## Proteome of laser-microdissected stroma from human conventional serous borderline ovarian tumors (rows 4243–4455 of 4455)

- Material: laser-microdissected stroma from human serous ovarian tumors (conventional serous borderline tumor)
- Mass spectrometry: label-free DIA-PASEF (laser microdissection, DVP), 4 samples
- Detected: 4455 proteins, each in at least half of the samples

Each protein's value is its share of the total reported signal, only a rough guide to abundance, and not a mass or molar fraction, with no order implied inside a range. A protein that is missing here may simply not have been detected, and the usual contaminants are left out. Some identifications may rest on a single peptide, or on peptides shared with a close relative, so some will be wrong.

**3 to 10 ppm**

| Gene | Protein name |
| --- | --- |
| AASS | Alpha-aminoadipic semialdehyde synthase, mitochondrial |
| ADGRE5 | Adhesion G protein-coupled receptor E5 |
| ADNP | Activity-dependent neuroprotector homeobox protein |
| ALKBH5 | RNA demethylase ALKBH5 |
| ANKRD13A | Ankyrin repeat domain-containing protein 13A |
| ANKRD26 | Ankyrin repeat domain-containing protein 26 |
| ANKS1A | Ankyrin repeat and SAM domain-containing protein 1A |
| AP1G2 | AP-1 complex subunit gamma-like 2 |
| APOF | Apolipoprotein F |
| ARAF | Serine/threonine-protein kinase A-Raf |
| ARL2BP | ADP-ribosylation factor-like protein 2-binding protein |
| ARMCX3 | Armadillo repeat-containing X-linked protein 3 |
| ARX | Homeobox protein ARX |
| ASB6 | Ankyrin repeat and SOCS box protein 6 |
| BCHE | Cholinesterase |
| BLOC1S3 | Biogenesis of lysosome-related organelles complex 1 subunit 3 |
| CASP7 | Caspase-7 |
| CCDC197 | Uncharacterized protein CCDC197 |
| CD151 | CD151 antigen |
| CDK7 | Cyclin-dependent kinase 7 |
| CES1 | Liver carboxylesterase 1 |
| CMA1 | Chymase |
| CPNE9 | Copine-9 |
| CSMD2 | CUB and sushi domain-containing protein 2 |
| CST4/CST1 | Cystatin-S |
| DHCR24 | Delta(24)-sterol reductase |
| DNAJC9 | DnaJ homolog subfamily C member 9 |
| DOCK11 | Dedicator of cytokinesis protein 11 |
| DOCK9 | Dedicator of cytokinesis protein 9 |
| DYM | Dymeclin |
| EFCC1 | EF-hand and coiled-coil domain-containing protein 1 |
| EFL1 | Elongation factor-like GTPase 1 |
| EHBP1L1 | EH domain-binding protein 1-like protein 1 |
| EMC3 | ER membrane protein complex subunit 3 |
| EOGT | EGF domain-specific O-linked N-acetylglucosamine transferase |
| FAM118B | Protein FAM118B |
| FAM168A | Protein FAM168A |
| FAM20B | Glycosaminoglycan xylosylkinase |
| FGD4 | FYVE, RhoGEF and PH domain-containing protein 4 |
| FIBIN | Fin bud initiation factor homolog |
| FMNL3 | Formin-like protein 3 |
| GCAT | 2-amino-3-ketobutyrate coenzyme A ligase, mitochondrial |
| GIMAP8 | GTPase IMAP family member 8 |
| GSTZ1 | Maleylacetoacetate isomerase |
| GUCY1B1 | Guanylate cyclase soluble subunit beta-1 |
| HDAC3 | Histone deacetylase 3 |
| HECTD3 | E3 ubiquitin-protein ligase HECTD3 |
| HECTD4 | Probable E3 ubiquitin-protein ligase HECTD4 |
| IFIT1 | Antiviral innate immune response effector IFIT1 |
| IFIT5 | Interferon-induced protein with tetratricopeptide repeats 5 |
| IFT25 | Intraflagellar transport protein 25 homolog |
| IGLV3-19 | Immunoglobulin lambda variable 3-19 |
| ILVBL | 2-hydroxyacyl-CoA lyase 2 |
| IQSEC1 | IQ motif and SEC7 domain-containing protein 1 |
| KIF16B | Kinesin-like protein KIF16B |
| LCAT | Phosphatidylcholine-sterol acyltransferase |
| LGALS7 | Galectin-7 |
| LRRC57 | Leucine-rich repeat-containing protein 57 |
| LSM12 | Protein LSM12 |
| MAN2A1 | Alpha-mannosidase 2 |
| MCM6 | DNA replication licensing factor MCM6 |
| MED20 | Mediator of RNA polymerase II transcription subunit 20 |
| MMP23B | Matrix metalloproteinase-23 |
| MRGPRF | Mas-related G-protein coupled receptor member F |
| MRPL45 | Large ribosomal subunit protein mL45 |
| MRPS27 | Small ribosomal subunit protein mS27 |
| MTHFD1L | Monofunctional C1-tetrahydrofolate synthase, mitochondrial |
| MYCBP2 | E3 ubiquitin-protein ligase MYCBP2 |
| NCCRP1 | F-box only protein 50 |
| NDEL1 | Nuclear distribution protein nudE-like 1 |
| PARD3 | Partitioning defective 3 homolog |
| PCM1 | Pericentriolar material 1 protein |
| PFDN4 | Prefoldin subunit 4 |
| PKP4 | Plakophilin-4 |
| POLB | DNA polymerase beta |
| POLR2H | DNA-directed RNA polymerases I, II, and III subunit RPABC3 |
| PPM1B | Protein phosphatase 1B |
| PPP3CC | Serine/threonine-protein phosphatase 2B catalytic subunit gamma isoform |
| PSMD10 | 26S proteasome non-ATPase regulatory subunit 10 |
| PTPMT1 | Phosphatidylglycerophosphatase and protein-tyrosine phosphatase 1 |
| PTPRF | Receptor-type tyrosine-protein phosphatase F |
| RECK | Reversion-inducing cysteine-rich protein with Kazal motifs |
| RETSAT | All-trans-retinol 13,14-reductase |
| RILPL1 | RILP-like protein 1 |
| RINT1 | RAD50-interacting protein 1 |
| RNF170 | E3 ubiquitin-protein ligase RNF170 |
| RXRB | Retinoic acid receptor RXR-beta |
| SBF2 | Myotubularin-related protein 13 |
| SCGB1D2 | Secretoglobin family 1D member 2 |
| SCYL2 | SCY1-like protein 2 |
| SDCBP | Syntenin-1 |
| SEH1L | Nucleoporin SEH1 |
| SEPTIN3 | Neuronal-specific septin-3 |
| SHC1 | SHC-transforming protein 1 |
| SLC67A1 | Solute carrier family 67 member A1 |
| SLC7A5 | Large neutral amino acids transporter small subunit 1 |
| SNX29 | Sorting nexin-29 |
| SORBS1 | Sorbin and SH3 domain-containing protein 1 |
| SYNM | Synemin |
| TACO1 | Translational activator of cytochrome c oxidase 1 |
| TAF9/TAF9B | Transcription initiation factor TFIID subunit 9 |
| TBC1D13 | TBC1 domain family member 13 |
| THAP11 | THAP domain-containing protein 11 |
| TOR1AIP2 | Torsin-1A-interacting protein 2 |
| TP73 | Tumor protein p73 |
| TRAPPC12 | Trafficking protein particle complex subunit 12 |
| TRIM3 | Tripartite motif-containing protein 3 |
| TRIP11 | Thyroid receptor-interacting protein 11 |
| TSR1 | Pre-rRNA-processing protein TSR1 homolog |
| UBFD1 | Ubiquitin domain-containing protein UBFD1 |
| USP47 | Ubiquitin carboxyl-terminal hydrolase 47 |
| VBP1 | Prefoldin subunit 3 |
| YIPF5 | Protein YIPF5 |
| ZC3H14 | Zinc finger CCCH domain-containing protein 14 |
| ZDHHC5 | Palmitoyltransferase ZDHHC5 |
| ZFP91 | E3 ubiquitin-protein ligase ZFP91 |

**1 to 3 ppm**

| Gene | Name |
| --- | --- |
| A0A0J9YY99 | Ig-like domain-containing protein |
| ABCB7 | Iron-sulfur clusters transporter ABCB7, mitochondrial |
| ABHD12B | Protein ABHD12B |
| ADRA2A | Alpha-2A adrenergic receptor |
| AFAP1 | Actin filament-associated protein 1 |
| AGAP3 | Arf-GAP with GTPase, ANK repeat and PH domain-containing protein 3 |
| ANG | Angiogenin |
| ARSB | Arylsulfatase B |
| ASCC1 | Activating signal cointegrator 1 complex subunit 1 |
| ATG13 | Autophagy-related protein 13 |
| ATG16L1 | Autophagy-related protein 16-1 |
| ATG5 | Autophagy protein 5 |
| CCDC88A | Girdin |
| CD207 | C-type lectin domain family 4 member K |
| CDC23 | Cell division cycle protein 23 homolog |
| CDK6 | Cyclin-dependent kinase 6 |
| COL8A2 | Collagen alpha-2(VIII) chain |
| CYFIP2 | Cytoplasmic FMR1-interacting protein 2 |
| CYP20A1 | Cytochrome P450 20A1 |
| DOCK8 | Dedicator of cytokinesis protein 8 |
| DPH1 | 2-(3-amino-3-carboxypropyl)histidine synthase subunit 1 |
| EFR3A | Protein EFR3 homolog A |
| EHD3 | EH domain-containing protein 3 |
| ELN | Elastin |
| F11R | Junctional adhesion molecule A |
| FAM13A | Protein FAM13A |
| FDX2 | Ferredoxin-2, mitochondrial |
| FIG4 | Polyphosphoinositide phosphatase |
| FN3K | Fructosamine-3-kinase |
| FSIP2 | Fibrous sheath-interacting protein 2 |
| GNPNAT1 | Glucosamine 6-phosphate N-acetyltransferase |
| GPC4 | Glypican-4 |
| GZMB | Granzyme B |
| HIKESHI | Protein Hikeshi |
| IGHV2-26 | Immunoglobulin heavy variable 2-26 |
| INTS14 | Integrator complex subunit 14 |
| INTS5 | Integrator complex subunit 5 |
| ITCH | E3 ubiquitin-protein ligase Itchy homolog |
| KBTBD11 | Kelch repeat and BTB domain-containing protein 11 |
| KHDRBS3 | KH domain-containing, RNA-binding, signal transduction-associated protein 3 |
| MGAT2 | Alpha-1,6-mannosyl-glycoprotein 2-beta-N-acetylglucosaminyltransferase |
| MMP19 | Matrix metalloproteinase-19 |
| MOB4 | MOB-like protein phocein |
| MRPL47 | Large ribosomal subunit protein uL29m |
| NDUFA11 | NADH dehydrogenase [ubiquinone] 1 alpha subcomplex subunit 11 |
| NDUFB8 | NADH dehydrogenase [ubiquinone] 1 beta subcomplex subunit 8, mitochondrial |
| NQO1 | NAD(P)H dehydrogenase [quinone] 1 |
| OCRL | Inositol polyphosphate 5-phosphatase OCRL |
| PDP1 | [Pyruvate dehydrogenase [acetyl-transferring]]-phosphatase 1, mitochondrial |
| PELO | Protein pelota homolog |
| PIP5K1C | Phosphatidylinositol 4-phosphate 5-kinase type-1 gamma |
| PKD2 | Polycystin-2 |
| PLCG2 | 1-phosphatidylinositol 4,5-bisphosphate phosphodiesterase gamma-2 |
| PLEKHF1 | Pleckstrin homology domain-containing family F member 1 |
| PSMG2 | Proteasome assembly chaperone 2 |
| RARRES2 | Retinoic acid receptor responder protein 2 |
| RASA3 | Ras GTPase-activating protein 3 |
| ROR2 | Tyrosine-protein kinase transmembrane receptor ROR2 |
| RRM1 | Ribonucleoside-diphosphate reductase large subunit |
| SAP30BP | SAP30-binding protein |
| SDC4 | Syndecan-4 |
| SEPTIN1 | Septin-1 |
| SHROOM2 | Protein Shroom2 |
| SIRT5 | NAD-dependent protein deacylase sirtuin-5, mitochondrial |
| SLC25A46 | Mitochondrial outer membrane protein SLC25A46 |
| SLC30A6 | Zinc transporter 6 |
| SNX7 | Sorting nexin-7 |
| SOAT1 | Sterol O-acyltransferase 1 |
| SRR | Serine racemase |
| SYDE1 | Rho GTPase-activating protein SYDE1 |
| SYTL4 | Synaptotagmin-like protein 4 |
| TASOR | Protein TASOR |
| TEP1 | Telomerase protein component 1 |
| TOR1B | Torsin-1B |
| TRAPPC11 | Trafficking protein particle complex subunit 11 |
| TSC22D1 | TSC22 domain family protein 1 |
| TXNDC9 | Thioredoxin domain-containing protein 9 |
| UEVLD | Ubiquitin-conjugating enzyme E2 variant 3 |
| VSNL1 | Visinin-like protein 1 |
| WTAP | Pre-mRNA-splicing regulator WTAP |
| YIF1B | Protein YIF1B |
| ZNF579 | Zinc finger protein 579 |

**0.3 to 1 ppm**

| Symbol | Description |
| --- | --- |
| AGPS | Alkyldihydroxyacetonephosphate synthase, peroxisomal |
| ARHGEF12 | Rho guanine nucleotide exchange factor 12 |
| COPS7B | COP9 signalosome complex subunit 7b |
| CUSTOS | Protein CUSTOS |
| DVL3 | Segment polarity protein dishevelled homolog DVL-3 |
| EIF3M | Eukaryotic translation initiation factor 3 subunit M |
| EPS8L2 | Epidermal growth factor receptor kinase substrate 8-like protein 2 |
| EXOSC9 | Exosome complex component RRP45 |
| FKBP14 | Peptidyl-prolyl cis-trans isomerase FKBP14 |
| GLE1 | mRNA export factor GLE1 |
| NF2 | Merlin |
| PAMR1 | Inactive serine protease PAMR1 |
| PLEKHM2 | Pleckstrin homology domain-containing family M member 2 |
| SNCA | Alpha-synuclein |
| TUBB2B | Tubulin beta-2B chain |